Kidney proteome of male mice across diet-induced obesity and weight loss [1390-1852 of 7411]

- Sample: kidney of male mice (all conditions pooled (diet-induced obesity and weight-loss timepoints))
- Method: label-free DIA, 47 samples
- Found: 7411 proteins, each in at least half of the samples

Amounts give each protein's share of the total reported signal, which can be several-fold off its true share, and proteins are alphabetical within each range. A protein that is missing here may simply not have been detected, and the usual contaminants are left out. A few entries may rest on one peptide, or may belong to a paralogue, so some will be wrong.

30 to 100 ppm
- Aars1 – Alanine--tRNA ligase, cytoplasmic
- Aarsd1 – Alanyl-tRNA editing protein Aarsd1
- Abcb8 – Mitochondrial potassium channel ATP-binding subunit
- Abce1 – ATP-binding cassette sub-family E member 1
- Abraxas2 – BRISC complex subunit Abraxas 2
- Acp1 – Low molecular weight phosphotyrosine protein phosphatase
- Ada – Adenosine deaminase
- Adam10 – Disintegrin and metalloproteinase domain-containing protein 10
- Adrm1 – Proteasomal ubiquitin receptor ADRM1
- Adsl – Adenylosuccinate lyase
- Afg3l1 – Mitochondrial inner membrane m-AAA protease component AFG3L1
- Ago1 – Protein argonaute-1
- Agrn – Agrin
- Ahcyl2 – Putative adenosylhomocysteinase 3
- Aif1l – Allograft inflammatory factor 1-like
- Aimp2 – Aminoacyl tRNA synthase complex-interacting multifunctional protein 2
- Akap9 – A-kinase anchor protein 9
- Akr1b7 – Aldo-keto reductase family 1 member B7
- Akr1e2 – 1,5-anhydro-D-fructose reductase
- Alyref – THO complex subunit 4
- Amn – Protein amnionless
- Anapc2 – Anaphase-promoting complex subunit 2
- Ank2 – Ankyrin-2
- Ap1s1 – AP-1 complex subunit sigma-1A
- Ap2a1 – AP-2 complex subunit alpha-1
- Ap3b1 – AP-3 complex subunit beta-1
- Apex1 – DNA repair nuclease/redox regulator APEX1
- Api5 – Apoptosis inhibitor 5
- Aprt – Adenine phosphoribosyltransferase
- Arf6 – ADP-ribosylation factor 6
- Arl3 – ADP-ribosylation factor-like protein 3
- Armc1 – Armadillo repeat-containing protein 1
- Armc10 – Armadillo repeat-containing protein 10
- Arpc1a – Actin-related protein 2/3 complex subunit 1A
- Arpc1b – Actin-related protein 2/3 complex subunit 1B
- Arsb – Arylsulfatase B
- As3mt – Arsenite methyltransferase
- Asph – Aspartyl/asparaginyl beta-hydroxylase
- Atp1b3 – Sodium/potassium-transporting ATPase subunit beta-3
- Atp6v1f – V-type proton ATPase subunit F
- Atp6v1g3 – V-type proton ATPase subunit G 3
- B2m – Beta-2-microglobulin
- Babam1 – BRISC and BRCA1-A complex member 1
- Bckdhb – 2-oxoisovalerate dehydrogenase subunit beta, mitochondrial
- Blvrb – Flavin reductase (NADPH)
- Bsnd – Barttin
- Btf3l4 – Transcription factor BTF3 homolog 4
- Bub3 – Mitotic checkpoint protein BUB3
- Bzw1 – eIF5-mimic protein 2
- Ca1 – Carbonic anhydrase 1
- Ca12 – Carbonic anhydrase 12
- Cab39 – Calcium-binding protein 39
- Cab39l – Calcium-binding protein 39-like
- Cadm1 – Cell adhesion molecule 1
- Calml4 – Calmodulin-like protein 4
- Capg – Macrophage-capping protein
- Capn2 – Calpain-2 catalytic subunit
- Capns1 – Calpain small subunit 1
- Cavin1 – Caveolae-associated protein 1
- Cd63 – CD63 antigen
- Cdhr5 – Cadherin-related family member 5
- Cdipt – CDP-diacylglycerol--inositol 3-phosphatidyltransferase
- Ces1c – Carboxylesterase 1C
- Cgnl1 – Cingulin-like protein 1
- Chchd2 – Coiled-coil-helix-coiled-coil-helix domain-containing protein 2
- Chmp4b – Charged multivesicular body protein 4b
- Chp1 – Calcineurin B homologous protein 1
- Cisd2 – CDGSH iron-sulfur domain-containing protein 2
- Cisd3 – CDGSH iron-sulfur domain-containing protein 3, mitochondrial
- Ckm – Creatine kinase M-type
- Clpx – ATP-dependent clpX-like chaperone, mitochondrial
- Cmpk2 – UMP-CMP kinase 2, mitochondrial
- Cmtm6 – CKLF-like MARVEL transmembrane domain-containing protein 6
- Cnn3 – Calponin-3
- Cnrip1 – CB1 cannabinoid receptor-interacting protein 1
- Coa3 – Cytochrome c oxidase assembly factor 3 homolog, mitochondrial
- Cobll1 – Cordon-bleu protein-like 1
- Col4a1 – Collagen alpha-1(IV) chain
- Col4a4 – Collagen alpha-4(IV) chain
- Copg1 – Coatomer subunit gamma-1
- Copg2 – Coatomer subunit gamma-2
- Cops2 – COP9 signalosome complex subunit 2
- Cops3 – COP9 signalosome complex subunit 3
- Cops5 – COP9 signalosome complex subunit 5
- Cops8 – COP9 signalosome complex subunit 8
- Copz1 – Coatomer subunit zeta-1
- Coq6 – Ubiquinone biosynthesis monooxygenase COQ6, mitochondrial
- Coro1a – Coronin-1A
- Coro1b – Coronin-1B
- Coro7 – Coronin-7
- Cox20 – Cytochrome c oxidase assembly protein COX20, mitochondrial
- Cpm – Carboxypeptidase M
- Cpne3 – Copine-3
- Cryab – Alpha-crystallin B chain
- Csnk2a1 – Casein kinase II subunit alpha
- Ctbp2 – C-terminal-binding protein 2
- Cttn – Src substrate cortactin
- Cyfip1 – Cytoplasmic FMR1-interacting protein 1
- Cyp27a1 – Sterol 26-hydroxylase, mitochondrial
- Cyp2a4 – Cytochrome P450 2A4
- Cyp2d10 – Cytochrome P450 2D10
- Cyp4a12a – Cytochrome P450 4A12A
- Cystm1 – Cysteine-rich and transmembrane domain-containing protein 1
- Dap3 – Small ribosomal subunit protein mS29
- Dazap1 – DAZ-associated protein 1
- Dctn1 – Dynactin subunit 1
- Dctn3 – Dynactin subunit 3
- Des – Desmin
- Dhdh – Trans-1,2-dihydrobenzene-1,2-diol dehydrogenase
- Dhrs7b – Dehydrogenase/reductase SDR family member 7B
- Dhtkd1 – 2-oxoadipate dehydrogenase complex component E1
- Dnaja2 – DnaJ homolog subfamily A member 2
- Dnajc3 – DnaJ homolog subfamily C member 3
- Dpp3 – Dipeptidyl peptidase 3
- Dusp3 – Dual specificity protein phosphatase 3
- Dym – Dymeclin
- Echdc3 – Enoyl-CoA hydratase domain-containing protein 3, mitochondrial
- Eea1 – Early endosome antigen 1
- Ehd2 – EH domain-containing protein 2
- Eif1ax – Eukaryotic translation initiation factor 1A, X-chromosomal
- Eif2a – Eukaryotic translation initiation factor 2A
- Eif3g – Eukaryotic translation initiation factor 3 subunit G
- Eif3h – Eukaryotic translation initiation factor 3 subunit H
- Eif3i – Eukaryotic translation initiation factor 3 subunit I
- Eif3j1 – Eukaryotic translation initiation factor 3 subunit J-A
- Eif3k – Eukaryotic translation initiation factor 3 subunit K
- Eif3l – Eukaryotic translation initiation factor 3 subunit L
- Eif4a3 – Eukaryotic initiation factor 4A-III
- Eif4e – Eukaryotic translation initiation factor 4E
- Emc1 – ER membrane protein complex subunit 1
- Emc2 – ER membrane protein complex subunit 2
- Emc3 – ER membrane protein complex subunit 3
- Enpp3 – Ectonucleotide pyrophosphatase/phosphodiesterase family member 3
- Ensa – Alpha-endosulfine
- Epb41l5 – Band 4.1-like protein 5
- Ergic1 – Endoplasmic reticulum-Golgi intermediate compartment protein 1
- Erp44 – Endoplasmic reticulum resident protein 44
- Faah – Fatty-acid amide hydrolase 1
- FAM120A – Constitutive coactivator of PPAR-gamma-like protein 1
- Farsa – Phenylalanine--tRNA ligase alpha subunit
- Farsb – Phenylalanine--tRNA ligase beta subunit
- Fbl – rRNA 2'-O-methyltransferase fibrillarin
- Fbll1 – RNA 2'-O-methyltransferase FBLL1
- Fbln5 – Fibulin-5
- Fibp – Acidic fibroblast growth factor intracellular-binding protein
- Fxn – Frataxin, mitochondrial
- G3bp1 – Ras GTPase-activating protein-binding protein 1
- G6pdx – Glucose-6-phosphate 1-dehydrogenase X
- Galc – Galactocerebrosidase
- Galk1 – Galactokinase
- Galk2 – N-acetylgalactosamine kinase
- Gatd1 – Glutamine amidotransferase-like class 1 domain-containing protein 1
- Gbe1 – 1,4-alpha-glucan-branching enzyme
- Gcnt1 – Beta-1,3-galactosyl-O-glycosyl-glycoprotein beta-1,6-N-acetylglucosaminyltransferase
- Gga1 – ADP-ribosylation factor-binding protein GGA1
- Gimap4 – GTPase IMAP family member 4
- Glg1 – Golgi apparatus protein 1
- Glod5 – Glyoxalase domain-containing protein 5
- Gmds – GDP-mannose 4,6 dehydratase
- Gmppb – Mannose-1-phosphate guanylyltransferase catalytic subunit beta
- Gmpr – GMP reductase 1
- Gmps – GMP synthase [glutamine-hydrolyzing]
- Gpm6a – Neuronal membrane glycoprotein M6-a
- Gtf2i – General transcription factor II-I
- H1-1 – Histone H1.1
- H2-D1 – H-2 class I histocompatibility antigen, D-B alpha chain
- Hacd3 – Very-long-chain (3R)-3-hydroxyacyl-CoA dehydratase 3
- Hcfc1 – Host cell factor 1
- Hdac1 – Histone deacetylase 1
- Hdhd2 – Haloacid dehalogenase-like hydrolase domain-containing protein 2
- Hdhd3 – Haloacid dehalogenase-like hydrolase domain-containing protein 3
- Higd1a – HIG1 domain family member 1A, mitochondrial
- Hm13 – Signal peptide peptidase
- Hmgb2 – High mobility group protein B2
- Hmgcs1 – Hydroxymethylglutaryl-CoA synthase, cytoplasmic
- Hmgcs2 – Hydroxymethylglutaryl-CoA synthase, mitochondrial
- Hnmt – Histamine N-methyltransferase
- Hnrnpa0 – Heterogeneous nuclear ribonucleoprotein A0
- Hnrnph2 – Heterogeneous nuclear ribonucleoprotein H2
- Hprt1 – Hypoxanthine-guanine phosphoribosyltransferase
- Htatip2 – Protein HTATIP2
- Iars1 – Isoleucine--tRNA ligase, cytoplasmic
- Icam1 – Intercellular adhesion molecule 1
- Ide – Insulin-degrading enzyme
- Ier3ip1 – Immediate early response 3-interacting protein 1
- Igfn1 – Immunoglobulin-like and fibronectin type III domain-containing protein 1
- Ilk – Scaffold protein ILK
- Ints6l – Integrator complex subunit 6-like
- Iqgap2 – Ras GTPase-activating-like protein IQGAP2
- Isg15 – Ubiquitin-like protein ISG15
- Isoc2b – Isochorismatase domain-containing protein 2B
- Ist1 – IST1 homolog
- Itih4 – Inter alpha-trypsin inhibitor, heavy chain 4
- Itpr1 – Inositol 1,4,5-trisphosphate-gated calcium channel ITPR1
- Jchain – Immunoglobulin J chain
- Kap – Kidney androgen-regulated protein
- Kars1 – Lysine--tRNA ligase
- Khdrbs1 – KH domain-containing, RNA-binding, signal transduction-associated protein 1
- Kif5b – Kinesin-1 heavy chain
- Klk1 – Kallikrein-1
- Kng1 – Kininogen-1
- Krt19 – Keratin, type I cytoskeletal 19
- Krt7 – Keratin, type II cytoskeletal 7
- Krt8 – Keratin, type II cytoskeletal 8
- Krtcap2 – Dolichyl-diphosphooligosaccharide--protein glycosyltransferase subunit KCP2
- Lamtor1 – Ragulator complex protein LAMTOR1
- Lars1 – Leucine--tRNA ligase, cytoplasmic
- Lars2 – Probable leucine--tRNA ligase, mitochondrial
- Lbr – Delta(14)-sterol reductase LBR
- Lcp1 – Plastin-2
- Lima1 – LIM domain and actin-binding protein 1
- Lims1 – LIM and senescent cell antigen-like-containing domain protein 1
- Lin7c – Protein lin-7 homolog C
- Lrba – Lipopolysaccharide-responsive and beige-like anchor protein
- Lrrc19 – Leucine-rich repeat-containing protein 19
- Lsm3 – U6 snRNA-associated Sm-like protein LSm3
- M6pr – Cation-dependent mannose-6-phosphate receptor
- Macf1 – Microtubule-actin cross-linking factor 1, isoforms 1/2/3/4
- Macrod1 – ADP-ribose glycohydrolase MACROD1
- Macroh2a2 – Core histone macro-H2A.2
- Maoa – Amine oxidase [flavin-containing] A
- Map4 – Microtubule-associated protein 4
- Mapk1 – Mitogen-activated protein kinase 1
- Mapk3 – Mitogen-activated protein kinase 3
- Mapre1 – Microtubule-associated protein RP/EB family member 1
- Mars1 – Methionine--tRNA ligase, cytoplasmic
- Matr3 – Matrin-3
- Mavs – Mitochondrial antiviral-signaling protein
- Mdp1 – Magnesium-dependent phosphatase 1
- Mecp2 – Methyl-CpG-binding protein 2
- Mfsd4b1 – Sodium-dependent glucose transporter 1A
- Mif – Macrophage migration inhibitory factor
- Mocs3 – Adenylyltransferase and sulfurtransferase MOCS3
- Mri1 – Methylthioribose-1-phosphate isomerase
- Mrpl11 – Large ribosomal subunit protein uL11m
- Mrpl17 – Large ribosomal subunit protein bL17m
- Mrpl18 – Large ribosomal subunit protein uL18m
- Mrpl21 – Large ribosomal subunit protein bL21m
- Mrpl24 – Large ribosomal subunit protein uL24m
- Mrpl37 – Large ribosomal subunit protein mL37
- Mrpl9 – Large ribosomal subunit protein bL9m
- Mrps21 – Small ribosomal subunit protein bS21m
- Mrps23 – Small ribosomal subunit protein mS23
- Mrps27 – Small ribosomal subunit protein mS27
- Mrps28 – Small ribosomal subunit protein bS1m
- Msi2 – RNA-binding protein Musashi homolog 2
- Mtfp1 – Mitochondrial fission process protein 1
- Mtpn – Myotrophin
- Mtx1 – Metaxin-1
- Mug1 – Murinoglobulin-1
- Myo1d – Unconventional myosin-Id
- Naga – Alpha-N-acetylgalactosaminidase
- Nap1l4 – Nucleosome assembly protein 1-like 4
- Napg – Gamma-soluble NSF attachment protein
- Naprt – Nicotinate phosphoribosyltransferase
- Nckap1 – Nck-associated protein 1
- Ncln – BOS complex subunit NCLN
- Ndrg2 – Protein NDRG2
- Ndufaf3 – NADH dehydrogenase [ubiquinone] 1 alpha subcomplex assembly factor 3
- Ndufb1 – NADH dehydrogenase [ubiquinone] 1 beta subcomplex subunit 1
- Neu1 – Sialidase-1
- Nipsnap3b – Protein NipSnap homolog 3B
- Nme3 – Nucleoside diphosphate kinase 3
- Nmt1 – Glycylpeptide N-tetradecanoyltransferase 1
- Npepl1 – Probable aminopeptidase NPEPL1
- Nt5c2 – Cytosolic purine 5'-nucleotidase
- Nt5c3a – Cytosolic 5'-nucleotidase 3A
- Nudt12 – NAD-capped RNA hydrolase NUDT12
- Nudt21 – Cleavage and polyadenylation specificity factor subunit 5
- Nudt9 – ADP-ribose pyrophosphatase, mitochondrial
- Ociad1 – OCIA domain-containing protein 1
- Ostf1 – Osteoclast-stimulating factor 1
- Oxsm – 3-oxoacyl-[acyl-carrier-protein] synthase, mitochondrial
- P01864 – Ig gamma-2A chain C region secreted form
- Pacs1 – Phosphofurin acidic cluster sorting protein 1
- Pafah2 – Platelet-activating factor acetylhydrolase 2, cytoplasmic
- Palm – Paralemmin-1
- Pcyt2 – Ethanolamine-phosphate cytidylyltransferase
- Pdcd6ip – Programmed cell death 6-interacting protein
- Pdk1 – [Pyruvate dehydrogenase (acetyl-transferring)] kinase isozyme 1, mitochondrial
- Pdk2 – [Pyruvate dehydrogenase (acetyl-transferring)] kinase isozyme 2, mitochondrial
- Pdk3 – [Pyruvate dehydrogenase (acetyl-transferring)] kinase isozyme 3, mitochondrial
- Pdlim5 – PDZ and LIM domain protein 5
- Pfdn2 – Prefoldin subunit 2
- Pfkm – ATP-dependent 6-phosphofructokinase, muscle type
- Pgm2 – Phosphopentomutase
- Pgm3 – Phosphoacetylglucosamine mutase
- Pgp – Glycerol-3-phosphate phosphatase
- Phpt1 – 14 kDa phosphohistidine phosphatase
- Pitpna – Phosphatidylinositol transfer protein alpha isoform
- Plaa – Phospholipase A-2-activating protein
- Pllp – Plasmolipin
- Pmm1 – Phosphomannomutase 1
- Pmpcb – Mitochondrial-processing peptidase subunit beta
- Pnpo – Pyridoxine-5'-phosphate oxidase
- Ppic – Peptidyl-prolyl cis-trans isomerase C
- Ppid – Peptidyl-prolyl cis-trans isomerase D
- Ppp1cc – Serine/threonine-protein phosphatase PP1-gamma catalytic subunit
- Ppp1r7 – Protein phosphatase 1 regulatory subunit 7
- Ppt1 – Palmitoyl-protein thioesterase 1
- Prelp – Prolargin
- Prep – Prolyl endopeptidase
- Prkag1 – 5'-AMP-activated protein kinase subunit gamma-1
- Prkar2a – cAMP-dependent protein kinase type II-alpha regulatory subunit
- Prodh2 – Hydroxyproline dehydrogenase
- Prpf19 – Pre-mRNA-processing factor 19
- Prpf8 – Pre-mRNA-processing-splicing factor 8
- Prps1 – Ribose-phosphate pyrophosphokinase 1
- Psmb7 – Proteasome subunit beta type-7
- Psmc6 – 26S proteasome regulatory subunit 10B
- Psmd2 – 26S proteasome non-ATPase regulatory subunit 2
- Psmd6 – 26S proteasome non-ATPase regulatory subunit 6
- Psme2 – Proteasome activator complex subunit 2
- Ptbp3 – Polypyrimidine tract-binding protein 3
- Ptges3 – Prostaglandin E synthase 3
- Ptpn6 – Tyrosine-protein phosphatase non-receptor type 6
- Pts – 6-pyruvoyl tetrahydrobiopterin synthase
- Purb – Transcriptional regulator protein Pur-beta
- Pxmp4 – Peroxisomal membrane protein 4
- Pycr3 – Pyrroline-5-carboxylate reductase 3
- Q8VE95 – UPF0598 protein C8orf82 homolog
- Qars1 – Glutamine--tRNA ligase
- Rab11fip3 – Rab11 family-interacting protein 3
- Rab21 – Ras-related protein Rab-21
- Rab35 – Ras-related protein Rab-35
- Rab4a – Ras-related protein Rab-4A
- Rab5b – Ras-related protein Rab-5B
- Rabggta – Geranylgeranyl transferase type-2 subunit alpha
- Rad23b – UV excision repair protein RAD23 homolog B
- Raly – RNA-binding protein Raly
- Rars2 – Probable arginine--tRNA ligase, mitochondrial
- Rbm14 – RNA-binding protein 14
- Rbm3 – RNA-binding protein 3
- Rbm8a – RNA-binding protein 8A
- Rdh14 – Retinol dehydrogenase 14
- Renbp – N-acylglucosamine 2-epimerase
- Retsat – All-trans-retinol 13,14-reductase
- Rgn – Regucalcin
- Rhot2 – Mitochondrial Rho GTPase 2
- Rpl36a – Large ribosomal subunit protein eL42
- Rps15 – Small ribosomal subunit protein uS19
- Rps17 – Small ribosomal subunit protein eS17
- Rras2 – Ras-related protein R-Ras2
- Rtn4 – Reticulon-4
- Rufy3 – Protein RUFY3
- Ruvbl2 – RuvB-like 2
- S100a1 – Protein S100-A1
- S100a10 – Protein S100-A10
- Sars1 – Serine--tRNA ligase, cytoplasmic
- Sec11a – Signal peptidase complex catalytic subunit SEC11A
- Sec13 – Protein SEC13 homolog
- Sec22b – Vesicle-trafficking protein SEC22b
- Sec61g – Protein transport protein Sec61 subunit gamma
- Selenot – Thioredoxin reductase-like selenoprotein T
- Sephs2 – Selenide, water dikinase 2
- Septin7 – Septin-7
- Septin9 – Septin-9
- Serbp1 – SERPINE1 mRNA-binding protein 1
- Serhl – Serine hydrolase-like protein
- Serpina1b – Alpha-1-antitrypsin 1-2
- Serpina3m – Serine protease inhibitor A3M
- Serpinb1a – Leukocyte elastase inhibitor A
- Serpinb6 – Serpin B6
- Set – Protein SET
- Sf3b3 – Splicing factor 3B subunit 3
- Sft2d2 – Vesicle transport protein SFT2B
- Sfxn5 – Sideroflexin-5
- Sgk2 – Serine/threonine-protein kinase Sgk2
- Sgta – Small glutamine-rich tetratricopeptide repeat-containing protein alpha
- Sh3bgrl2 – SH3 domain-binding glutamic acid-rich-like protein 2
- Sigirr – Single Ig IL-1-related receptor
- Slain1 – SLAIN motif-containing protein 1
- Slc10a2 – Ileal sodium/bile acid cotransporter
- Slc12a2 – Solute carrier family 12 member 2
- Slc12a7 – Solute carrier family 12 member 7
- Slc16a1 – Monocarboxylate transporter 1
- Slc22a22 – Solute carrier family 22 member 22
- Slc25a16 – Solute carrier family 25 member 16
- Slc25a42 – Mitochondrial coenzyme A transporter SLC25A42
- Slc26a1 – Sulfate anion transporter 1
- Slc2a2 – Solute carrier family 2, facilitated glucose transporter member 2
- Slc31a1 – High affinity copper uptake protein 1
- Slc43a2 – Large neutral amino acids transporter small subunit 4
- Slc44a4 – Choline transporter-like protein 4
- Slc4a1 – Band 3 anion transport protein
- Slc5a1 – Sodium/glucose cotransporter 1
- Slc5a9 – Sodium/glucose cotransporter 4
- Slc6a20b – Sodium- and chloride-dependent transporter XTRP3B
- Slc7a13 – Solute carrier family 7 member 13
- Slc7a8 – Large neutral amino acids transporter small subunit 2
- Smc1a – Structural maintenance of chromosomes protein 1A
- Snrnp70 – U1 small nuclear ribonucleoprotein 70 kDa
- Snrpa – U1 small nuclear ribonucleoprotein A
- Snrpa1 – U2 small nuclear ribonucleoprotein A'
- Snrpb/Snrpn – Small nuclear ribonucleoprotein-associated protein B
- Snrpd2 – Small nuclear ribonucleoprotein Sm D2
- Sntb2 – Beta-2-syntrophin
- Snu13 – NHP2-like protein 1
- Sod3 – Extracellular superoxide dismutase [Cu-Zn]
- Sorbs2 – Sorbin and SH3 domain-containing protein 2
- Sorbs3 – Vinexin
- Spcs3 – Signal peptidase complex subunit 3
- Ssb – Lupus La protein homolog
- Ssr4 – Translocon-associated protein subunit delta
- Stk24 – Serine/threonine-protein kinase 24
- Stt3b – Dolichyl-diphosphooligosaccharide--protein glycosyltransferase subunit STT3B
- Surf4 – Surfeit locus protein 4
- Taco1 – Translational activator of cytochrome c oxidase 1
- Tagln3 – Transgelin-3
- Tax1bp3 – Tax1-binding protein 3
- Tbca – Tubulin-specific chaperone A
- Tfam – Transcription factor A, mitochondrial
- Them4 – Acyl-coenzyme A thioesterase THEM4
- Thrap3 – Thyroid hormone receptor-associated protein 3
- Timm17b – Mitochondrial import inner membrane translocase subunit Tim17-B
- Timm23 – Mitochondrial import inner membrane translocase subunit Tim23
- Timm44 – Mitochondrial import inner membrane translocase subunit TIM44
- Tln2 – Talin-2
- Tm9sf2 – Transmembrane 9 superfamily member 2
- Tm9sf4 – Transmembrane 9 superfamily member 4
- Tmed1 – Transmembrane emp24 domain-containing protein 1
- Tmed10 – Transmembrane emp24 domain-containing protein 10
- Tmem109 – Voltage-gated monoatomic cation channel TMEM109
- Tmem254 – Transmembrane protein 254
- Tmem30a – Cell cycle control protein 50A
- Tmpo – Lamina-associated polypeptide 2, isoforms alpha/zeta
- Tmsb10 – Thymosin beta-10
- Tmx1 – Thioredoxin-related transmembrane protein 1
- Tomm40l – Mitochondrial import receptor subunit TOM40B
- Tomm70 – Mitochondrial import receptor subunit TOM70
- Top1 – DNA topoisomerase 1
- Tpt1 – Translationally-controlled tumor protein
- Treh – Trehalase
- Trim23 – E3 ubiquitin-protein ligase TRIM23
- Trmt112 – Multifunctional methyltransferase subunit TRM112-like protein
- Tsn – Translin
- Ttc36 – Tetratricopeptide repeat protein 36
- Ttll12 – Tubulin--tyrosine ligase-like protein 12
- Txnl1 – Thioredoxin-like protein 1
- U2af1 – Splicing factor U2AF 35 kDa subunit
- Ube2d2 – Ubiquitin-conjugating enzyme E2 D2
- Ube2i – SUMO-conjugating enzyme UBC9
- Ube2k – Ubiquitin-conjugating enzyme E2 K
- Ubl5 – Ubiquitin-like protein 5
- Ubqln1 – Ubiquilin-1
- Uchl3 – Ubiquitin carboxyl-terminal hydrolase isozyme L3
- Uggt1 – UDP-glucose:glycoprotein glucosyltransferase 1
- Upf1 – Regulator of nonsense transcripts 1
- Ush1c – Harmonin
- Uso1 – General vesicular transport factor p115
- Usp10 – Ubiquitin carboxyl-terminal hydrolase 10
- Usp14 – Ubiquitin carboxyl-terminal hydrolase 14
- Vamp8 – Vesicle-associated membrane protein 8
- Vars1 – Valine--tRNA ligase
- Vbp1 – Prefoldin subunit 3
- Vps52 – Vacuolar protein sorting-associated protein 52 homolog
- Vps53 – Vacuolar protein sorting-associated protein 53 homolog
- Vwa5a – von Willebrand factor A domain-containing protein 5A
- Wars1 – Tryptophan--tRNA ligase, cytoplasmic
- Xdh – Xanthine dehydrogenase/oxidase
- Xpo1 – Exportin-1
- Yes1 – Tyrosine-protein kinase Yes
- Zyx – Zyxin